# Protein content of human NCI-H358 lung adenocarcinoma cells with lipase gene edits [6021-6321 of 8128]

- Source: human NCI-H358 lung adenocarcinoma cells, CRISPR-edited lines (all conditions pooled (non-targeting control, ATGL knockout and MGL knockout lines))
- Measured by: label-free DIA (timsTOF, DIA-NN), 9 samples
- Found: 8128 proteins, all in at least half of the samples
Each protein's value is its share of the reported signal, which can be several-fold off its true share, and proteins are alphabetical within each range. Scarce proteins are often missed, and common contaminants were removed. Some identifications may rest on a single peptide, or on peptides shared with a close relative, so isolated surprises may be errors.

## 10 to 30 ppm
- ABHD5
- ABL1
- ABL2
- ACOX3
- ACSF2
- ACTR5
- ACTR6
- ADRA1B
- AEBP2
- ALG11
- ALG3
- ALKBH4
- ALKBH6
- AMBRA1
- ANAPC16
- ANKMY2
- ANKRD11
- ANKRD27
- AP4M1
- APBB2
- APTX
- ARAP3
- ARHGAP39
- ARID1B
- ARSA
- ASF1A
- ATN1
- ATP11A
- ATP13A3
- BACC1
- BCAP29
- BCL2L2
- BET1
- BRAF
- BRCA1
- BRF1
- BSCL2
- BTN3A3
- C14orf119
- C16orf87
- C6orf89
- CA13
- CACNA2D1
- CAPN5
- CBX6
- CCDC126
- CCDC71
- CCDC85C
- CCNDBP1
- CDK13
- CDK5RAP2
- CDK8
- CEP57
- CETN3
- CHD3
- CINP
- CLMN
- CNKSR1
- COA1
- COA4
- COQ8B
- COX15
- CPB2
- CRYBG3
- CTC1
- DAB2
- DCP1B
- DDX59
- DEF6
- DGAT1
- DHRS13
- DHX34
- DIPK2A
- DLG5
- DMAC2L
- DNA2
- DNAJC1
- DNAJC30
- DOCK6
- DPY19L4
- EAPP
- ECHDC1
- EEF1AKMT4
- EFCAB14
- ELFN2
- ELOVL1
- ELP4
- EPHX2
- ERF
- ESPL1
- ESRRA
- ETS1
- EXOG
- F3
- FAM111A
- FAM168A
- FAM32A
- FAM83B
- FAM89B
- FAT1
- FBXO9
- FGFR1OP2
- FKBPL
- FLVCR1
- FOXO3
- FRMD6
- FRRS1
- GANC
- GAS2L3
- GCAT
- GCNT1
- GDPD3
- GGT1
- GID4
- GIT2
- GLCE
- GLT8D1
- GMIP
- GNA12
- GON4L
- GPRIN1
- GRK6
- GRTP1
- HAUS1
- HAUS2
- HSP90AB3P
- INO80
- IRAK4
- ITPK1
- JADE2
- JRKL
- KCNN4
- KDM5A
- KLHDC2
- KSR1
- LACTB
- LCK
- LIN52
- LPGAT1
- LRP5
- LUM
- LYSMD2
- MALT1
- MAPK8
- MARCHF5
- MARF1
- MBNL2
- MCUR1
- ME3
- MED13
- MED13L
- MELK
- MEX3A
- MFSD1
- MFSD6
- MICU2
- MINDY3
- MLH3
- MLST8
- MMS22L
- MON1B
- MPLKIP
- MSL2
- MTG2
- MTM1
- MTMR12
- N4BP2L2
- NAT1
- NBEAL1
- NDUFAF1
- NEPRO
- NKAP
- NLRX1
- NMRK1
- NOCT
- NPRL2
- NR2C2
- NSL1
- NSUN6
- NTAQ1
- NTN4
- PABIR2
- PAGR1
- PANX1
- PARL
- PBX2
- PCCA
- PCDHA4/PCDHA9
- PCDHGB1
- PCSK1N
- PDE5A
- PEX3
- PHLDB2
- PIKFYVE
- PLCB4
- PLEKHH3
- PMF1
- POLE
- POMGNT1
- POT1
- PPP1R3D
- PRKAR2B
- PRKRIP1
- PRORP
- PROSER3
- PTPN13
- QRSL1
- RAB24
- RAB28
- RABGAP1L
- RAD51
- RALBP1
- RB1CC1
- REEP3
- RFX5
- RGL3
- RHBDD1
- RIC1
- RIPK4
- RMND5A
- RNF138
- RNF149
- RPUSD4
- RSPRY1
- RSRC1
- RTL8A
- RYBP
- SCAI
- SCAPER
- SCRN2
- SDC2
- SELENOS
- SFT2D2
- SIAH1
- SIL1
- SIRT6
- SKA2
- SLC20A2
- SLC23A2
- SLC25A25
- SLC35B3
- SLC66A3
- SLC9A1
- SMCR8
- SMG5
- SMTN
- SNX33
- SQOR
- SREBF1
- SS18
- STRA6
- STRADA
- STXBP4
- STYX
- SUV39H1
- SYCP1
- SYS1
- TAF3
- TAOK2
- TAPT1
- TBL1X
- TCHH
- TEC
- TECPR2
- TFE3
- TLE1
- TM7SF2
- TMEM9
- TRAPPC2/TRAPPC2B
- TRERF1
- TREX1
- TRMT10A
- TRMT11
- TRNAU1AP
- TSC2
- TSR3
- TTC7A
- TXNL4B
- TYW1
- TYW3
- UNC13B
- USP43
- VAV1
- VPS37A
- WDR45
- WDR47
- WDR91
- WWP2
- YBX2
- ZFP64
- ZKSCAN1
- ZMAT2
- ZMYM1
- ZNF114
- ZNF24
- ZNF277
- ZNF451
- ZNF462
- ZNF516
- ZNF668
- ZNF827